**TARS3 (Isoform of F6QGT2, threonine--tRNA ligase), Equus caballus**

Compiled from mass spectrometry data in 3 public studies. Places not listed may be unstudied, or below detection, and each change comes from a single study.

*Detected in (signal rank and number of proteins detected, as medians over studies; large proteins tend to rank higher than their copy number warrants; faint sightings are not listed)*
  articular cartilage: no. 1600 of 3000 (1 study)
  left atrium: no. 1600 of 2800 (2 studies, 1100 to 2100)
  left ventricle: no. 1800 of 2700 (1 study)